Probable acetylornithine aminotransferase, mitochondrial (arg1) in Schizosaccharomyces pombe

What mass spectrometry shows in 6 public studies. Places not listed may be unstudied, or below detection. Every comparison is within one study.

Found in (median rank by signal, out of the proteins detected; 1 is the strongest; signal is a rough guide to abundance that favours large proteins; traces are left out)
• cultured cells [no. 170 of 1800 (4 studies, 140 to 240)]

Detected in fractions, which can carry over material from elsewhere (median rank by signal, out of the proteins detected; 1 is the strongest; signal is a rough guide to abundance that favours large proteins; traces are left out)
• cultured cells, culture medium [no. 520 of 2800 (1 study)]

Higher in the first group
• phosphate starvation for 12 h vs phosphate-replete medium [culture medium of Schizosaccharomyces pombe cells grown in defined synthetic medium for 12 h]: 2.1-fold (n=3)

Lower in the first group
• phosphate-free medium for 8 h vs before starvation [Schizosaccharomyces pombe whole-cell lysates]: 1.4-fold
• phosphate-free medium for 12 h vs before starvation [Schizosaccharomyces pombe whole-cell lysates]: 1.3-fold